# Mus musculus Tes (Testin) (entries 1 to 164 of 328)

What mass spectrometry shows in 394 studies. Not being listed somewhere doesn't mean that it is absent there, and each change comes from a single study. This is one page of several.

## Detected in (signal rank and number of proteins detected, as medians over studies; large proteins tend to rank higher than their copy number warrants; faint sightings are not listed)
- tenocytes  rank 320 of 6200 (1 study)
- LLC cells  rank 350 of 5500 (1 study)
- lymph node T cells  rank 420 of 7000 (1 study)
- ML-1 cells  rank 420 of 7000 (1 study)
- natural killer cells  rank 370 of 4600 (1 study)
- lung fibroblasts  rank 460 of 7100 (1 study)
- Th2 cells  rank 470 of 7200 (2 studies, 330 to 620)
- colon epithelium (Mus musculus with Citrobacter rodentium)  rank 460 of 6300 (1 study)
- induced regulatory T cells  rank 400 of 3800 (1 study)
- AML12 cells  rank 440 of 4100 (3 studies, 320 to 990)
- lung adenocarcinoma cells  rank 510 of 5500 (1 study)
- cecum  rank 490 of 4200 (1 study)
- spleen T cells  rank 440 of 3300 (1 study)
- CD4+ T cells  rank 620 of 6100 (9 studies, middle half 450 to 730)
- activated splenocytes  rank 570 of 5000 (1 study)
- aortic root  rank 430 of 2400 (1 study)
- MPC3 cells  rank 440 of 2500 (1 study)
- iKras PDAC cells  rank 650 of 5100 (1 study)
- pancreatic cancer organoids  rank 660 of 5100 (1 study)
- Th17 cells  rank 620 of 4600 (2 studies, 320 to 930)
- KPK cells  rank 560 of 3700 (1 study)
- NCU10K cells  rank 580 of 3600 (1 study)
- cytotoxic T cells  rank 780 of 6600 (5 studies, 610 to 1200)
- T cells  rank 750 of 6100 (3 studies, 740 to 870)
- podocytes  rank 860 of 7400 (1 study)
- small cell lung cancer cells  rank 760 of 5700 (1 study)
- CD8+ T cells  rank 820 of 6500 (15 studies, middle half 630 to 980)
- thoracic aorta  rank 680 of 4400 (2 studies, 550 to 810)
- B16 cells  rank 780 of 5600 (1 study)
- mammary tumor cells  rank 550 of 2700 (1 study)
- cortical astrocytes  rank 860 of 6500 (1 study)
- N9 microglia  rank 880 of 6300 (1 study)
- B16-F10 cells  rank 960 of 7400 (1 study)
- blood progenitor cells  rank 1000 of 8300 (1 study)
- gastric epithelial cells  rank 750 of 4400 (1 study)
- colon  rank 680 of 3400 (11 studies, middle half 420 to 1100)
- immortalized bone marrow-derived macrophages  rank 770 of 4400 (5 studies, 600 to 2400)
- skin fibroblasts  rank 860 of 5400 (1 study)
- reprogrammed hepatocytes  rank 730 of 3800 (1 study)
- embryo head  rank 1000 of 7400 (1 study)
- mesangial cells  rank 710 of 3500 (1 study)
- aorta  rank 650 of 2800 (6 studies, 280 to 810)
- E0771 cells  rank 980 of 6000 (1 study)
- splenic CD4+ T cells  rank 520 of 1700 (1 study)
- Hepa 1-6 cells  rank 1000 of 6100 (2 studies, 780 to 1300)
- renal proximal tubule cells  rank 610 of 2000 (1 study)
- stomach  rank 1200 of 7700 (3 studies, 1100 to 1400)
- colon (Mus musculus with Citrobacter rodentium)  rank 960 of 4700 (1 study)
- activated B cells  rank 1300 of 7800 (2 studies, 1000 to 1500)
- γδT17 cells  rank 1100 of 6100 (1 study)
- naive CD8+ T cells  rank 1000 of 4700 (2 studies, 900 to 1200)
- J774A.1 cells  rank 1200 of 5900 (1 study)
- bEnd.3 cells  rank 1100 of 5300 (2 studies, 640 to 1600)
- CLU177 cells  rank 970 of 4100 (1 study)
- MutuDC cells  rank 1200 of 6400 (1 study)
- BMA3.1A7 cells  rank 1100 of 5500 (1 study)
- aortic arch  rank 690 of 1900 (2 studies, 660 to 720)
- large intestine  rank 1400 of 7300 (1 study)
- kidney medullary cells  rank 1000 of 4200 (1 study)
- colon epithelial cells  rank 1100 of 4700 (5 studies, 550 to 1700)
- pericytes  rank 1200 of 5000 (1 study)
- Renca cells  rank 500 of 920 (1 study)
- intestine  rank 1400 of 7600 (3 studies, 1100 to 1800)
- bone marrow-derived dendritic cells  rank 940 of 3200 (1 study)
- blood basophils  rank 1000 of 3700 (1 study)
- LM3 cells  rank 1300 of 5800 (1 study)
- lung neutrophils  rank 1100 of 4000 (2 studies, 760 to 1400)
- primary myoblasts  rank 1200 of 5000 (2 studies, 1100 to 1300)
- distal colon  rank 1300 of 6000 (1 study)
- C2C12 cells  rank 1400 of 6100 (2 studies, 1000 to 1700)
- mast cells  rank 1400 of 6600 (1 study)
- pancreatic cancer cells  rank 1500 of 7100 (1 study)
- prostate  rank 980 of 3100 (2 studies, 970 to 1000)
- cardiac endothelial cells  rank 820 of 2100 (1 study)
- NIH-3T3 cells  rank 1200 of 4600 (8 studies, middle half 1000 to 1500)
- mIMCD-3 cells  rank 1300 of 5100 (2 studies, 1000 to 1500)
- kidney glomerulus  rank 1700 of 8800 (1 study)
- RAW264.7 cells (Mus musculus with Streptococcus suis)  rank 960 of 2800 (1 study)
- thymus  rank 1600 of 7800 (3 studies, 1300 to 2700)
- intestinal crypts  rank 1100 of 3800 (2 studies, 950 to 1300)
- Hoxb8-derived macrophages  rank 1300 of 5100 (2 studies, 1100 to 1500)
- bone marrow-derived macrophages  rank 1400 of 5600 (10 studies, middle half 1000 to 2000)
- spinal cord macrophages  rank 1700 of 8400 (1 study)
- B cells  rank 1400 of 6000 (3 studies, 630 to 2000)
- fibroblasts  rank 1500 of 6400 (2 studies, 1300 to 1700)
- granulosa cells  rank 1100 of 3200 (1 study)
- lung tumor-derived cells  rank 810 of 1800 (1 study)
- RIL-175 cells  rank 830 of 1900 (1 study)
- T-cell blasts  rank 1200 of 4100 (1 study)
- cultured microglia  rank 1600 of 7000 (1 study)
- blood myeloid cells  rank 1500 of 6000 (1 study)
- cancer-associated fibroblasts  rank 1400 of 5500 (1 study)
- blastocyst  rank 1300 of 4400 (3 studies, 1300 to 2900)
- ileum  rank 1500 of 6100 (1 study)
- sublingual gland  rank 1200 of 3900 (1 study)
- BV-2 cells  rank 1500 of 6000 (5 studies, 820 to 2900)
- naive CD4+ T cells  rank 1200 of 3500 (4 studies, 580 to 2100)
- activated CD4+ T cells  rank 1400 of 4600 (2 studies, 1200 to 1600)
- posterior presomitic mesoderm  rank 1800 of 7400 (1 study)
- bone marrow neutrophils  rank 1300 of 4000 (3 studies, 850 to 1400)
- proximal colon  rank 1600 of 5900 (1 study)
- colonic mucus  rank 810 of 1500 (1 study)
- KP-1 cells  rank 1300 of 3600 (1 study)
- embryonic fibroblasts  rank 1500 of 4800 (26 studies, middle half 950 to 2300)
- Ba/F3 cells  rank 1400 of 3900 (2 studies, 710 to 2000)
- RAW264.7 cells  rank 1600 of 5100 (4 studies, 1300 to 1800)
- IMG microglial cells  rank 1900 of 7700 (2 studies, 1900 to 2000)
- MEF cells  rank 1600 of 5100 (1 study)
- intestinal organoids  rank 1500 of 4600 (3 studies, 1200 to 3900)
- monocytic MDSCs  rank 970 of 1900 (1 study)
- preMegE bone marrow progenitors  rank 1500 of 4200 (1 study)
- spleen B cells  rank 1700 of 5900 (2 studies)
- pancreas  rank 2000 of 7400 (2 studies, 1800 to 2100)
- cortical neurons (Mus musculus with West Nile virus)  rank 1600 of 4800 (1 study)
- somites  rank 2100 of 7500 (1 study)
- activated T cells  rank 1100 of 2300 (1 study)
- Hoxb8 progenitor cells  rank 1700 of 4800 (1 study)
- cecal submucosal edema  rank 1100 of 2100 (1 study)
- anterior presomitic mesoderm  rank 2100 of 7500 (1 study)
- AML cells  rank 1900 of 5600 (1 study)
- colon enterocytes  rank 970 of 1500 (1 study)
- embryo  rank 1900 of 5700 (1 study)
- superior mesenteric artery  rank 1300 of 2400 (1 study)
- calvarial osteoblasts  rank 1800 of 4800 (1 study)
- paw skin  rank 2200 of 6900 (2 studies, 1100 to 3200)
- colon crypt stem cells  rank 1000 of 1600 (1 study)
- small intestine epithelium  rank 1700 of 4200 (2 studies, 1300 to 2100)
- immortalized macrophages  rank 1500 of 3400 (2 studies, 760 to 2300)
- ovary  rank 2200 of 6900 (2 studies, 1900 to 2400)
- gonadal white adipocytes  rank 2300 of 7600 (1 study)
- pancreatic epithelial cells  rank 2000 of 5400 (1 study)
- glomeruli  rank 2600 of 9700 (1 study)
- head  rank 2000 of 5800 (1 study)
- testis  rank 2300 of 7200 (6 studies, 1100 to 7100)
- hepatoma cells  rank 2600 of 8600 (1 study)
- cortical thymic epithelial cells  rank 1500 of 2900 (1 study)
- synovial fluid cells  rank 1600 of 3100 (1 study)
- glomerulus  rank 2000 of 5100 (4 studies, 870 to 2300)
- alveolar type 2 cells  rank 1700 of 3700 (1 study)
- Hoxb8-derived neutrophils  rank 1800 of 3900 (1 study)
- CT26 cells  rank 1300 of 2100 (1 study)
- intestinal epithelial cells  rank 2400 of 7300 (1 study)
- gastruloids  rank 2200 of 5500 (1 study)
- Pfa1 cells  rank 1900 of 4100 (1 study)
- lung  rank 2300 of 6300 (13 studies, middle half 2000 to 2900)
- macrophages  rank 2200 of 5500 (2 studies, 1800 to 2600)
- small intestine  rank 2300 of 6000 (2 studies, 1900 to 2700)
- leukemia stem cells  rank 2300 of 6100 (2 studies, 1300 to 3300)
- pancreatic islets  rank 2500 of 7200 (4 studies, 870 to 3300)
- marginal zone B cells  rank 2100 of 4900 (1 study)
- splenic marginal zone B cells  rank 2100 of 4900 (1 study)
- MIN6 cells  rank 1700 of 3000 (1 study)
- Paneth cells (Mus musculus with Salmonella enterica)  rank 2100 of 4600 (1 study)
- submandibular gland  rank 1900 of 3900 (1 study)
- bone marrow-derived macrophages (Mus musculus with Mycobacterium avium)  rank 1400 of 2100 (1 study)
- spleen  rank 2500 of 6600 (11 studies, middle half 1600 to 3800)
- muscle stem cells  rank 2600 of 6900 (1 study)
- cortical neurons  rank 2400 of 6000 (5 studies, 1500 to 3100)
- morula  rank 2100 of 4300 (2 studies, 1100 to 3100)
- round spermatids  rank 2500 of 6100 (2 studies, 2000 to 2900)
- Paneth cells  rank 2200 of 4600 (1 study)
- lineage-negative bone marrow cells  rank 2100 of 4000 (1 study)
- peritoneal exudate cells  rank 2300 of 4700 (1 study)
- Hoxb8-FL cells  rank 1700 of 2600 (1 study)